MSMEG_0692 (Molecular chaperone) in Mycolicibacterium smegmatis [A0QQB2]

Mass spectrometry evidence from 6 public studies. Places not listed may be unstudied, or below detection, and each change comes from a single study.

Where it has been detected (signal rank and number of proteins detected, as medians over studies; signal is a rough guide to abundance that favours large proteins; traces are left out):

cultured cells — rank 830 of 3200 (6 studies, 340 to 1200)

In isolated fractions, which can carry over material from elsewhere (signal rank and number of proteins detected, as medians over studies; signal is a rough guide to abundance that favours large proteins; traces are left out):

cultured cells, ribosomes — rank 460 of 3100 (1 study)

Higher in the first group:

ΔaltRP deletion vs ΔaltRP complemented with the altRP operon, zinc-limited, in cell lysates of Mycolicibacterium smegmatis mc2155 cultured in Sauton's medium without zinc supplementation: 2.2x (n=5)